# Compounds identified in tomato (Solanum lycopersicum) stems by LC-MS/MS

Stem sections from a nursery-grown tomato plant (Solanum lycopersicum) were extracted with an ethyl acetate, methanol and water mixture. The extracts were analysed by reverse-phase liquid chromatography with tandem mass spectrometry in positive ion mode. Compounds were named by matching fragmentation spectra to reference libraries, so most detected features are unnamed.

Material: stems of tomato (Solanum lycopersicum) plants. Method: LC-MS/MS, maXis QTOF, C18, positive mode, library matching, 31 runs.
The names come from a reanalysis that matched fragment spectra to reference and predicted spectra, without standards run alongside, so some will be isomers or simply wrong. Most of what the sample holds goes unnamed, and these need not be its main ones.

molecule	runs_found_in
Tomatidine	25/31
Tryptophan	16/31
Phenylalanine	13/31
Chlorogenic acid	9/31
Feruloylputrescine	4/31
Feruloylagmatine	3/31
Feruloyltyramine	2/31

Tomatidine is the steroidal alkaloid core of tomatine, tomato's main defensive glycoalkaloid. Its signal may partly come from tomatine losing its sugars in the ion source. Feruloyl conjugates of putrescine, agmatine and tyramine, together with chlorogenic acid, reflect phenylpropanoid metabolism in the stem. All stem sections came from a single plant, so the runs are not independent individuals.